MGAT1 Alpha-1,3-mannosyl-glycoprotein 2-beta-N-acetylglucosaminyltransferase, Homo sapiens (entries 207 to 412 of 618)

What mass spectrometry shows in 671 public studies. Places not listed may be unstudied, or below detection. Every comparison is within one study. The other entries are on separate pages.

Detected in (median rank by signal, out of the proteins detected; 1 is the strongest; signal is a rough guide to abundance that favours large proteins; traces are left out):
- peripheral blood mononuclear cells [#2900 of 6100 (4 studies, 2400 to 3200)]
- breast tumor [#2600 of 4900 (3 studies, 1700 to 2700)]
- synovial membrane [#3100 of 7000 (1 study)]
- glioma stem cells [#3400 of 8500 (2 studies, 1900 to 4800)]
- MO3.13 cells [#2100 of 3100 (1 study)]
- monocyte-derived mature dendritic cells [#2300 of 3900 (1 study)]
- limbal epithelial stem cells [#2400 of 4100 (1 study)]
- osteosarcoma cells [#3100 of 7100 (1 study)]
- pelvis bone marrow [#2800 of 5500 (1 study)]
- Calu-3 cells (Homo sapiens with Severe acute respiratory syndrome coronavirus 2) [#3200 of 7400 (3 studies, 2700 to 4800)]
- fibroblasts (Homo sapiens with Human betaherpesvirus 5) [#3100 of 6900 (1 study)]
- low-density neutrophils [#2100 of 3200 (1 study)]
- HGEK-16 gingival keratinocytes (Homo sapiens with Aggregatibacter aphrophilus with Aggregatibacter actinomycetemcomitans) [#2200 of 3300 (1 study)]
- HT-1080 cells [#3400 of 8200 (3 studies, 1600 to 3600)]
- vertebra [#2800 of 5700 (1 study)]
- CD4+ CAR-T cells [#2700 of 5100 (1 study)]
- HGEK-16 gingival keratinocytes (Homo sapiens with Aggregatibacter aphrophilus) [#2200 of 3300 (1 study)]
- monocyte-derived mature dendritic cells (Homo sapiens with Human alphaherpesvirus 1) [#2400 of 3900 (1 study)]
- HFFF2 cells [#3100 of 6700 (1 study)]
- MDA-MB-415 cells [#2400 of 4000 (1 study)]
- pancreatic stroma [#2800 of 5300 (1 study)]
- pancreatic tumor [#3500 of 8200 (2 studies, 2500 to 4500)]
- BLM cells [#3400 of 7700 (1 study)]
- glioblastoma stem cells [#2200 of 3400 (1 study)]
- coronary artery endothelial cells [#2700 of 4800 (1 study)]
- PEO1 cells [#3000 of 6300 (1 study)]
- A431 cells [#3400 of 7900 (3 studies, 2100 to 3600)]
- N/TERT keratinocytes [#2600 of 4700 (1 study)]
- OVCAR-3 cells [#3600 of 8700 (2 studies, 2700 to 4500)]
- Flp-In T-REx 293 cells [#3500 of 8300 (1 study)]
- dermal microvascular endothelial cells [#3200 of 6700 (2 studies)]
- meibomian gland carcinoma cells [#2400 of 3800 (1 study)]
- T cells [#2700 of 4800 (4 studies, 2400 to 3000)]
- HaCaT cells [#3400 of 7700 (2 studies, 3300 to 3500)]
- myocardium [#3000 of 6000 (1 study)]
- GP2d cells [#3200 of 6700 (1 study)]
- MIA PaCa-2 cells [#3100 of 6100 (5 studies, 2600 to 3500)]
- iPSC-derived cardiomyocytes [#3700 of 8800 (2 studies, 3100 to 4300)]
- LS180 cells [#4100 of 11000 (1 study)]
- liver metastasis [#3300 of 7000 (1 study)]
- activated CD4+ T cells [#2300 of 3400 (1 study)]
- 22Rv1 cells [#2900 of 5400 (2 studies, 2800 to 3000)]
- patient-derived tumoroids [#3200 of 6600 (1 study)]
- pancreatic stellate cells [#2600 of 4200 (1 study)]
- trophectoderm-like cells [#3700 of 8600 (1 study)]
- brain microvascular endothelial cells [#2800 of 4900 (5 studies, 2100 to 3100)]
- HGEK-16 gingival keratinocytes (Homo sapiens with Aggregatibacter actinomycetemcomitans) [#2300 of 3300 (1 study)]
- neutrophils [#2800 of 5000 (1 study)]
- colorectal adenoma [#2900 of 5200 (2 studies, 2300 to 3500)]
- 1BR3-hTERT cells [#3500 of 7400 (1 study)]
- HepAD38 cells [#2700 of 4400 (1 study)]
- MV4-11 cells [#3400 of 7000 (4 studies, 1400 to 4400)]
- cultured adipocytes [#3100 of 6000 (1 study)]
- OPM-2 cells [#3700 of 8100 (1 study)]
- synovial fibroblasts [#3200 of 6000 (1 study)]
- CD4+CCR6+ T cells [#2900 of 5000 (1 study)]
- SCC13 cells [#2700 of 4400 (1 study)]
- umbilical vein endothelial cells [#3100 of 5900 (3 studies, 2500 to 3500)]
- pancreas [#3200 of 6200 (3 studies, 1900 to 3600)]
- AML cells [#3200 of 6000 (3 studies, 2500 to 3700)]
- bone marrow mesenchymal stromal cells [#2900 of 4800 (2 studies, 2100 to 3600)]
- melanoma [#3200 of 6100 (2 studies, 3100 to 3300)]
- oral squamous cell carcinoma [#2800 of 4600 (1 study)]
- RD cells [#3600 of 7700 (2 studies, 3200 to 4000)]
- iPSC-derived dopaminergic neurons [#3900 of 8800 (1 study)]
- HFFF-TERT fibroblasts (Homo sapiens with Vaccinia virus) [#3400 of 6900 (2 studies, 2600 to 4300)]
- hTERT RPE-1 cells [#3600 of 7800 (2 studies, 3400 to 3900)]
- iPSC-derived astrocytes [#3400 of 6900 (2 studies, 3400 to 3500)]
- SNU-C5 cells (Homo sapiens with Escherichia coli) [#4000 of 9100 (1 study)]
- skull bone marrow [#2700 of 4300 (1 study)]
- HFF cells infected with parasites (Toxoplasma gondii with Homo sapiens) [#2600 of 4000 (1 study)]
- HaCaT cells (Homo sapiens with Human alphaherpesvirus 1) [#3200 of 5800 (1 study)]
- HT-29 cells [#4000 of 9100 (3 studies, 990 to 5200)]
- MCF-7 cells [#3500 of 7200 (11 studies, middle half 3200 to 3900)]
- A549-ACE2 cells (Homo sapiens with Severe acute respiratory syndrome coronavirus 2) [#3300 of 6300 (1 study)]
- BT-474 cells [#3600 of 7300 (2 studies, 3000 to 4200)]
- MDA-MB-231 cells [#3300 of 6300 (14 studies, middle half 2400 to 3500)]
- peripheral blood leukemia cells [#3200 of 5600 (3 studies, 2600 to 4000)]
- MEG-01 cells [#3600 of 7300 (2 studies, 3400 to 3800)]
- HMy2.C1R cells [#3700 of 7700 (1 study)]
- MDA-MB-468 cells [#4000 of 8800 (2 studies, 3900 to 4100)]
- SNU-C5 cells [#3800 of 8000 (1 study)]
- Calu-3 cells [#3700 of 7400 (2 studies, 2600 to 4700)]
- SK-OV-3 cells [#3000 of 4900 (1 study)]
- SKOV3-IP1 cells [#3400 of 6300 (1 study)]
- colon goblet cells [#3500 of 6800 (1 study)]
- MCF10A cells [#3600 of 7300 (4 studies, 2800 to 4900)]
- pancreatic cancer cells [#3300 of 5900 (2 studies, 2000 to 4600)]
- A2780 cells [#3700 of 7300 (3 studies, 3200 to 4300)]
- sperm [#3500 of 6800 (2 studies, 2100 to 5000)]
- DLD-1 cells [#4100 of 8900 (3 studies, 4000 to 4800)]
- germinal vesicle oocytes [#3300 of 6000 (1 study)]
- mesangial cells [#3600 of 6800 (1 study)]
- A375 cells [#3900 of 8000 (3 studies, 3400 to 5200)]
- colon [#3300 of 5800 (2 studies, 3200 to 3300)]
- HK-2 cells (Homo sapiens with Severe acute respiratory syndrome coronavirus 2) [#2800 of 4300 (1 study)]
- A549-ACE2 cells [#3400 of 6300 (1 study)]
- A549-hACE2 cells (Homo sapiens with Severe acute respiratory syndrome coronavirus 2) [#3600 of 6700 (1 study)]
- OVSAHO cells [#3100 of 5000 (1 study)]
- PNT1A cells [#3200 of 5300 (1 study)]
- VL-17A cells [#3400 of 6100 (1 study)]
- NCI-H2030 cells [#3500 of 6200 (1 study)]
- T47D cells [#3400 of 5800 (2 studies, 3300 to 3400)]
- DAOY cells [#3400 of 5900 (2 studies, 3000 to 3800)]
- RCC4 cells [#3500 of 6300 (1 study)]
- AML blasts [#3400 of 5800 (2 studies, 2900 to 3800)]
- D283 Med cells [#4300 of 9600 (1 study)]
- tumor pericytes [#3300 of 5600 (1 study)]
- midbrain organoids [#3500 of 6300 (1 study)]
- DKFZ-BT40 cells [#3300 of 5600 (1 study)]
- lung microvascular endothelial cells [#3000 of 4600 (1 study)]
- OCI-AML2 cells [#3200 of 5200 (2 studies, 2700 to 3800)]
- RH36 cells [#2900 of 4300 (1 study)]
- T24 cells [#3400 of 5700 (3 studies, 1600 to 3900)]
- OE33 cells [#3300 of 5500 (1 study)]
- A549-hACE2 cells [#3700 of 6700 (1 study)]
- prostate cancer cells [#4100 of 8400 (2 studies, 2600 to 5600)]
- AGS cells [#3600 of 6500 (2 studies, 3500 to 3700)]
- ovarian tumor [#3900 of 7300 (3 studies, 2700 to 4500)]
- HCT-15 cells [#3300 of 5400 (1 study)]
- 1321N1 cells [#4700 of 11000 (1 study)]
- Panc-1 cells [#3900 of 7200 (4 studies, 470 to 5700)]
- SUM159PT cells [#3500 of 5800 (2 studies, 3200 to 3800)]
- SW480 cells [#4000 of 7400 (6 studies, 2400 to 4600)]
- cervical squamous cell carcinoma cells [#3700 of 6300 (1 study)]
- leukemic stem/progenitor cells [#4100 of 7800 (1 study)]
- induced pluripotent stem cells [#4100 of 7800 (12 studies, middle half 3100 to 4600)]
- colon mucosa [#3200 of 4900 (1 study)]
- PC-3 cells [#3800 of 6600 (4 studies, 3500 to 4100)]
- cardiac organoids [#3800 of 6600 (1 study)]
- head and neck squamous cell carcinoma tumor [#4500 of 9200 (1 study)]
- pancreatic neuroendocrine neoplasm [#3900 of 7000 (1 study)]
- HEK293T cells [#4100 of 7600 (7 studies, 2700 to 4900)]
- metastatic pancreatic ductal adenocarcinoma tumor [#3900 of 7000 (1 study)]
- gastric cancer cell lines [#4000 of 7500 (1 study)]
- OECM-1 cells [#3800 of 6700 (1 study)]
- MelJuSo cells [#3800 of 6700 (1 study)]
- NCI-H1975 cells [#4200 of 7900 (1 study)]
- A549 cells [#4000 of 7400 (12 studies, middle half 2800 to 4600)]
- HFFF2 cells (Homo sapiens with Human betaherpesvirus 5) [#3900 of 6800 (1 study)]
- H1299 cells [#4100 of 7500 (2 studies, 3900 to 4300)]
- A549 cells (Homo sapiens with Influenza A virus) [#4500 of 8800 (2 studies, 3200 to 5700)]
- ERα-CALUX cells [#3300 of 4700 (1 study)]
- KM12SM cells [#3900 of 6700 (1 study)]
- OVCAR-8 cells [#3900 of 6600 (1 study)]
- HFFF-TERT fibroblasts [#4000 of 6900 (2 studies, 3400 to 4600)]
- K029A cells [#3900 of 6600 (1 study)]
- SaOS-2 cells [#4000 of 7000 (1 study)]
- RC-K8 cells [#4300 of 7800 (1 study)]
- transplanted colon organoids [#4000 of 6700 (1 study)]
- SK-MEL-2 cells [#4000 of 6600 (1 study)]
- kidney tubulointerstitium [#4000 of 6800 (1 study)]
- KM12L4a cells [#3700 of 5600 (1 study)]
- U937 cells [#4200 of 7300 (1 study)]
- HEK293 cells [#4600 of 8400 (10 studies, middle half 3900 to 5400)]
- SW620 cells [#4100 of 6800 (3 studies, 3100 to 4800)]
- LNCaP cells [#4100 of 6600 (3 studies, 2900 to 4300)]
- urothelial cells (Homo sapiens with BK polyomavirus) [#4300 of 7500 (1 study)]
- medulloblastoma [#4500 of 8200 (1 study)]
- urothelial cells [#4300 of 7500 (1 study)]
- choroid plexus organoids [#4000 of 6300 (1 study)]
- MOLM-13 cells [#3900 of 5800 (3 studies, 1500 to 3900)]
- medulloblastoma tumor [#4600 of 8300 (1 study)]
- SK-MEL-147 cells [#4500 of 8000 (1 study)]
- HAP1 cells [#4500 of 7800 (4 studies, 3300 to 6500)]
- Ewing sarcoma cells [#4400 of 7300 (1 study)]
- breast [#3900 of 5900 (1 study)]
- HFFF-TERT fibroblasts (Homo sapiens with Human betaherpesvirus 5) [#4300 of 7000 (2 studies, 3200 to 5300)]
- LPS141 cells [#4600 of 8200 (1 study)]
- 2-cell embryo [#4000 of 6100 (1 study)]
- SW1990 cells [#4300 of 7000 (1 study)]
- SD-1 cells [#3900 of 5700 (1 study)]
- KM12C cells [#4200 of 6800 (1 study)]
- LS174T cells [#4000 of 6000 (1 study)]
- tumor [#4100 of 6200 (1 study)]
- QBI-293 cells [#4400 of 7000 (1 study)]
- prostate cancer organoids [#4400 of 7100 (1 study)]
- kidney cortex [#4100 of 6200 (1 study)]
- embryonic stem cells [#5000 of 9000 (3 studies, 4200 to 5100)]
- lymphoma cell lines [#5100 of 9100 (1 study)]
- colon organoids [#4600 of 7400 (1 study)]
- jejunal enteroids [#4400 of 6700 (1 study)]
- embryoid bodies [#4600 of 7200 (1 study)]
- thoracic aorta [#4400 of 6800 (1 study)]
- SW1463 cells [#5000 of 8600 (1 study)]
- SK-N-BE(2) cells [#4700 of 7600 (1 study)]
- TEX cells [#4500 of 6800 (1 study)]
- T-REx-293 cells [#5200 of 8900 (1 study)]
- U2OS cells [#4800 of 7600 (7 studies, 2700 to 5300)]
- A673 cells [#4400 of 6300 (1 study)]
- NCI-H1568 cells [#4700 of 7200 (1 study)]
- OV81.2 cells [#4800 of 7200 (1 study)]
- K562 cells [#4900 of 7700 (7 studies, 2100 to 5300)]
- Jurkat cells [#5000 of 7700 (3 studies, 3600 to 5300)]
- cerebral organoids [#5000 of 7700 (2 studies, 4900 to 5200)]
- HCT116 cells [#5400 of 8700 (5 studies, 4700 to 5500)]
- mobilized peripheral blood CD34+ cells [#5300 of 8300 (1 study)]
- iPSC-derived astrocytes (Homo sapiens with JC polyomavirus) [#5100 of 7600 (1 study)]
- EBC-1 cells [#4900 of 7100 (1 study)]
- HEK293 Flp-In cells [#5400 of 8400 (1 study)]
- A-498 cells [#5100 of 7400 (1 study)]
- NALM-6 cells [#5400 of 8100 (1 study)]
- TT cells [#5500 of 8100 (1 study)]
- PSN1 cells [#5700 of 8900 (1 study)]
- Flp-In 293 cells [#5400 of 7700 (1 study)]
- LS1034 cells [#5500 of 7900 (1 study)]